Ap3b2 (AP-3 complex subunit beta-2) in Mus musculus

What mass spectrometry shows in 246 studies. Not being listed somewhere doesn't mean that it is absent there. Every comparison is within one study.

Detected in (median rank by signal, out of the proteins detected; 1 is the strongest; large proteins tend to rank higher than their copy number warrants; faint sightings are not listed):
prefrontal cortex: #270 of 5600 (4 studies, 230 to 390)
primary neurons: #520 of 9200 (1 study)
ventral tegmental area: #320 of 3200 (1 study)
thalamus: #450 of 5200 (2 studies, 200 to 690)
hippocampal graft (Homo sapiens with Mus musculus): #570 of 7600 (1 study)
cultured hippocampal neurons: #470 of 4400 (1 study)
MIN6 cells: #560 of 5600 (2 studies, 36 to 1100)
medial prefrontal cortex: #400 of 2400 (1 study)
neural retina: #660 of 6200 (2 studies, 400 to 910)
mixed forebrain culture: #480 of 3300 (1 study)
cerebral cortex: #570 of 4400 (16 studies, middle half 400 to 810)
brain: #590 of 4400 (44 studies, middle half 320 to 1000)
hippocampal neurons: #760 of 7300 (2 studies, 700 to 820)
hippocampus: #580 of 4100 (46 studies, middle half 410 to 840)
small intestine: #790 of 6900 (1 study)
striatum: #680 of 4900 (10 studies, middle half 590 to 800)
corpus callosum: #700 of 5100 (2 studies, 510 to 890)
frontal cortex: #730 of 5400 (2 studies, 610 to 850)
olfactory bulb: #630 of 3600 (3 studies, 370 to 730)
dorsal root ganglion: #940 of 7900 (3 studies, 510 to 1300)
forebrain excitatory neurons: #720 of 4700 (1 study)
cortical neurons (Mus musculus with West Nile virus): #740 of 4800 (1 study)
midbrain: #780 of 5100 (1 study)
cortex: #640 of 3400 (4 studies, 480 to 1400)
brainstem: #780 of 5000 (2 studies, 550 to 1000)
cortical neurons: #780 of 4900 (9 studies, middle half 440 to 990)
embryo head: #1000 of 7400 (1 study)
cortico-hippocampal neurons: #770 of 3800 (1 study)
hypothalamus: #760 of 3600 (8 studies, middle half 740 to 1000)
forebrain: #900 of 4700 (2 studies, 800 to 1000)
retina: #820 of 3800 (14 studies, middle half 410 to 1000)
motor cortex: #620 of 2100 (1 study)
nucleus accumbens: #570 of 1700 (4 studies, 460 to 760)
NSC-34 cells: #1100 of 6300 (1 study)
dentate gyrus: #910 of 3800 (2 studies, 730 to 1100)
cerebellum: #890 of 3500 (12 studies, middle half 780 to 1000)
cortical GFP-negative cells: #1100 of 4700 (1 study)
embryonic cerebral cortex: #1300 of 6200 (2 studies, 1000 to 1600)
hippocampal CA pyramidal cell layer: #1100 of 3800 (1 study)
spinal cord: #990 of 3300 (5 studies, 720 to 1100)
Purkinje cells: #930 of 2600 (1 study)
medial forebrain bundle: #710 of 1500 (1 study)
caudate putamen: #710 of 1500 (1 study)
pancreatic islets: #1500 of 5900 (5 studies, 920 to 1600)
inhibitory forebrain neurons: #1300 of 3800 (1 study)
ventral mesencephalon: #820 of 1500 (1 study)
cortical cultures (Mus musculus with Human alphaherpesvirus 1): #1500 of 4100 (1 study)
hippocampal slice culture: #1000 of 1800 (1 study)
dentate gyrus granule cell layer: #1500 of 3700 (1 study)
sciatic nerve: #2100 of 6400 (5 studies, 1900 to 2900)
mini-oocytes: #2000 of 6000 (1 study)
cortical cultures: #1800 of 4200 (1 study)
neocortex: #2000 of 5100 (1 study)
circle of Willis: #1800 of 4000 (1 study)
Th2 cells: #2500 of 7100 (1 study)
lung tumor: #2000 of 4400 (1 study)
neuroblastoma tumor: #2800 of 8200 (2 studies, 1700 to 4000)
muscle: #1900 of 3500 (1 study)
colon: #3200 of 9400 (2 studies, 2500 to 3900)
spinal cord stem cell cultures: #2400 of 4900 (1 study)
nucleus pulposus: #2300 of 4300 (1 study)
pancreatic epithelial cells: #2800 of 5400 (1 study)
cortical astrocytes: #3100 of 6500 (1 study)
astrocytes: #3100 of 6200 (1 study)
N9 microglia: #4000 of 6300 (1 study)
embryonic stem cells: #4200 of 6800 (3 studies, 3200 to 4300)
femur: #4300 of 6200 (1 study)
large intestine: #5000 of 7300 (1 study)
stomach: #4900 of 7100 (1 study)
subcutaneous adipose tissue: #5600 of 8700 (1 study)

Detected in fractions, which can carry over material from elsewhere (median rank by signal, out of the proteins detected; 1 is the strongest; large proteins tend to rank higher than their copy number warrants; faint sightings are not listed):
cerebral cortex, synaptoneurosomes: #310 of 5500 (2 studies, 130 to 500)
hippocampus, FACS-sorted mossy fiber synaptosomes: #210 of 2400 (1 study)
brain, RNA-bound proteins (XRNAX): #130 of 670 (1 study)
striatum synaptosomes, synaptosomes: #260 of 2500 (1 study)
brain, synaptic vesicles: #300 of 3100 (1 study)
cerebral cortex, synaptic fraction: #230 of 1700 (1 study)
brain, synaptoneurosomes: #440 of 4300 (1 study)
cerebral cortex, synaptosomes: #620 of 6400 (2 studies, 380 to 870)
brain, synaptosomes: #350 of 1800 (1 study)
synaptosomes: #450 of 3000 (1 study)
hippocampus, cytosol: #740 of 7800 (1 study)
brain, membranes: #540 of 3900 (3 studies, 440 to 910)
cortical neuron neurites, neurites: #600 of 4500 (1 study)
spinal cord, insoluble fraction: #570 of 3800 (1 study)
cerebral cortex, cytosol: #850 of 8200 (1 study)
brain, mitochondria: #560 of 3100 (1 study)
hippocampus, synaptosomes: #720 of 4900 (4 studies, 340 to 1000)
striatum, synaptosomes: #970 of 7800 (1 study)
cortical neuron soma, soma: #910 of 5800 (1 study)
striatum, synaptic membranes: #660 of 2400 (1 study)
hippocampus, P2 membrane fraction: #770 of 2900 (1 study)
retina photoreceptor segments, photoreceptor segments: #800 of 3000 (1 study)
inferior colliculus, synaptosome-enriched P2 fraction: #1000 of 4700 (1 study)
retina, membranes: #1000 of 4200 (1 study)
frontal cortex, synaptosomes: #840 of 2800 (1 study)
brain, extracellular vesicles: #1000 of 3700 (1 study)

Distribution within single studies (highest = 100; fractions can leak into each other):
brain 100, liver 12, kidney 11
brain 100, kidney 17, liver 17
brain 100, stomach 8, large intestine 7, subcutaneous white adipose tissue 7, down to gonadal adipose tissue 5
dorsal root ganglion 100, dorsal spinal cord 83, sciatic nerve 29, paw skin 2

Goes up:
72 h vs 0 h, in mouse embryonic stem cell-derived gastruloids: quantified only in 72 h (n=3)
96 h vs 0 h, in mouse embryonic stem cell-derived gastruloids: quantified only in 96 h (n=3)
120 h vs 0 h, in mouse embryonic stem cell-derived gastruloids: quantified only in 120 h (n=3)
E15.5 vs E14, in neocortex lysate of CD-1 mice: 2.7× (n=3)

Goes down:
heterozygous Chchd10 mutant knock-in vs wild type, in heart tissue of mice: 1.5× (n=4)

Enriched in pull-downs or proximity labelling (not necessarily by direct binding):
AP-2 alpha immunoprecipitation vs control IgG immunoprecipitation, in anti-AP-2 alpha and control IgG immunoprecipitates from cerebellum of 8-week-old wild-type mice: quantified only in AP-2 alpha IP (n=4)
anti-α1 IP vs anti-Gria2/3 control IP, in immunoprecipitates from mouse hippocampus extract: 2.3× (n=4)
APEX2 labeling vs APEX2-negative control, in streptavidin pull-downs from medial forebrain bundle of adult mice with APEX2 expressed in dopaminergic neurons: 3.5× (n=4)
Advillin-Cre TurboID vs Cre-negative control, both given biotin water, in streptavidin pull-downs from plantar paw skin of adult mice fed biotin water: quantified only in TurboID peripheral terminals (n=9)
APEX2 labeling vs APEX2-negative control, in streptavidin pull-downs from striatum of adult mice with APEX2 expressed in dopaminergic neurons: 9.5× (n=4)
APEX2 labeling vs APEX2-negative control, in streptavidin pull-downs from ventral midbrain of adult mice with APEX2 expressed in dopaminergic neurons: quantified only in VM APEX2 (n=4)

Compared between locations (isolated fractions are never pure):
brain capillary fraction vs whole brain lysate, in Mus musculus: 4.2× lower (n=4)
isolated brain endothelial cells vs full brain tissue, in Mus musculus: 390× lower (n=4)
cerebellum vs frontal cortex, in Mus musculus: 1.6× lower (n=8)
GFP-positive interneurons vs GFP-negative cells, both sham, in Mus musculus: 1.7× lower (n=6)
dentate gyrus granule cells vs CA pyramidal cells, in Mus musculus: 1.5× lower (n=2)
kidney vs brain, in Mus musculus: 9× lower (n=2)
kidney vs brain, in Mus musculus: 6.1× lower (n=2)
liver vs brain, in Mus musculus: 8.5× lower (n=2)
liver vs brain, in Mus musculus: 6× lower (n=2)
nucleus vs whole cell input, in mouse neural stem cells: 3.3× lower (n=4)

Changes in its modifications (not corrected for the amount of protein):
S272 phosphorylation (Q9JME5): 24 h of epiblast-like cell induction vs untreated, in mouse embryonic stem cells (E14TG2a) differentiated towards epiblast-like cells: 6.1× lower (n=4)
S272 phosphorylation (Q9JME5): 72 h of epiblast-like cell induction vs untreated, in mouse embryonic stem cells (E14TG2a) differentiated towards epiblast-like cells: 2.2× lower (n=4)
S272 phosphorylation (A0A140LHP9): etoposide (0.5 µM, 4 h) vs untreated, in mouse embryonic stem cells grown in SILAC medium: 1.9× higher (n=2)
S731+S736 phosphorylation (Q9JME5): TrkC D240A;D242A knock-in vs wild type, in cortex of 4-6 week-old mice: 1.5× lower (n=4)
S731+S736 phosphorylation (Q9JME5): TrkC D240A;D242A knock-in vs wild type, in hippocampus of 4-week-old mice: 1.4× lower (n=4)
S752 phosphorylation (Q9JME5): pilocarpine-induced status epilepticus vs mock treatment, both 4 h after, diazepam given to both, in hippocampus of adult male C57BL/6N mice: 1.6× higher (n=4)